**RTN1, Reticulon-like protein 1, Saccharomyces cerevisiae**

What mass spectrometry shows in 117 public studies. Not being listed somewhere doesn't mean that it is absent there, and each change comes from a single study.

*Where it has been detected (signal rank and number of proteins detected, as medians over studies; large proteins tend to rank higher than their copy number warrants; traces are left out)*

- colonies — no. 120 of 2500 (1 study)
- meiotic cells — no. 220 of 2600 (1 study)
- cultured cells — no. 250 of 2800 (94 studies, middle half 190 to 360)
- yeast bread (Triticum aestivum with Saccharomyces cerevisiae) — no. 370 of 1400 (1 study)

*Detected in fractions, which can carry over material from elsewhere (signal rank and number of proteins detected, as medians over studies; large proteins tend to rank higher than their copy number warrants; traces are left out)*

- cultured cells, ER membranes, Rtn1 immunoisolation — no. 4 of 2300 (1 study)
- cultured cells, ER membranes, Elo3 immunoisolation — no. 7 of 2100 (1 study)
- cultured cells, vacuolar membrane — no. 35 of 2600 (1 study)
- cultured cells, 3,000 g pellet — no. 70 of 3900 (1 study)
- cultured cells, 6,000 g pellet — no. 78 of 4000 (1 study)
- cultured cells, 1,000 g pellet — no. 98 of 3900 (1 study)
- cultured cells, 12,000 g pellet — no. 110 of 3600 (1 study)
- cultured cells, insoluble fraction — no. 130 of 3000 (2 studies, 110 to 150)
- cultured cells, 24,000 g pellet — no. 190 of 3400 (1 study)
- cultured cells, mitochondria — no. 200 of 2800 (5 studies, 50 to 390)
- cultured cells, soluble fraction — no. 190 of 1500 (2 studies, 160 to 220)
- cultured cells, vacuoles — no. 220 of 1600 (4 studies, 100 to 310)
- cultured cells, nucleus — no. 360 of 3400 (2 studies, 270 to 460)
- cultured cells, size-exclusion fraction 5 (high molecular weight) — no. 180 of 610 (1 study)
- cultured cells, 78,000 g pellet — no. 530 of 2800 (1 study)

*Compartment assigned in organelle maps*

- endoplasmic reticulum — yeast cells

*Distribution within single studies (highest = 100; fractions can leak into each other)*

- fractions of cultured cells: 3,000 g pellet 100, 1,000 g pellet 87, 6,000 g pellet 69, 12,000 g pellet 56, down to cytosol 2

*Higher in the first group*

- 10 mM 3-AT (15 min) vs untreated, monosome fraction, in sucrose gradient fractions of formaldehyde-crosslinked cytoplasmic extracts from Saccharomyces cerevisiae BY4741 cells: 2.1x (n=4)

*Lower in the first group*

- desiccated and rehydrated soluble fraction vs total lysate, in clarified lysate of Saccharomyces cerevisiae BY4742 cells from log-phase culture: 1.7x (n=3)

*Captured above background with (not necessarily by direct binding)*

- ALFA-tagged Lcb1 pull-down vs untagged control pull-down, in anti-ALFA pull-downs from Saccharomyces cerevisiae cells: 2.4x (n=3)
- ALFA-tagged Lcb1 lacking transmembrane helix 1 pull-down vs untagged control pull-down, in anti-ALFA pull-downs from Saccharomyces cerevisiae cells: 3.3x (n=3)
- V5-Pdr3 pull-down vs untagged control, both under import stress, in anti-V5 pull-downs of V5-Pdr3 from W303 yeast cells vs anti-V5 pull-downs from W303 yeast cells (no V5 tag control): 6x (n=2)

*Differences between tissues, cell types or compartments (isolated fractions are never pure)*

- pellet vs supernatant fraction, unstressed, in high-speed sedimentation fractions of cross-linked lysate of Saccharomyces cerevisiae cells expressing Myc-tagged Tpk3: 1.9x lower (n=3)
- Elo3-isolated ER membranes vs whole cell lysate, in Saccharomyces cerevisiae cells expressing Elo3 bait grown in SCD complete medium: 25x higher (n=3)
- Rtn1-isolated ER membranes vs whole cell lysate, in Saccharomyces cerevisiae cells expressing Rtn1 bait grown in SCD complete medium: 36x higher (n=3)

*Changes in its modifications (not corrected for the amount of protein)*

- S206 phosphorylation (Q04947): 8 days of starvation vs exponential growth, both untreated, in Saccharomyces cerevisiae cells grown in SD medium: quantified only in day 8 untreated (n=3)
- S232 phosphorylation (Q04947): starvation vs exponential growth, in Saccharomyces cerevisiae BY4741 cells: 8.2x higher (n=2)
- T186 phosphorylation (Q04947): starvation vs exponential growth, in Saccharomyces cerevisiae BY4741 cells: 4.1x lower (n=2)
- T219 phosphorylation (Q04947): starvation vs exponential growth, in Saccharomyces cerevisiae BY4741 cells: 5.5x lower (n=2)
- T225 phosphorylation (Q04947): nitrogen starvation vs exponential growth, wild type, in Saccharomyces cerevisiae wild-type cells grown in synthetic dextrose complete medium: 1.7x lower (n=6)
- T230 phosphorylation (Q04947): nitrogen starvation vs exponential growth, wild type, in Saccharomyces cerevisiae wild-type cells grown in synthetic dextrose complete medium: 3.1x lower (n=6)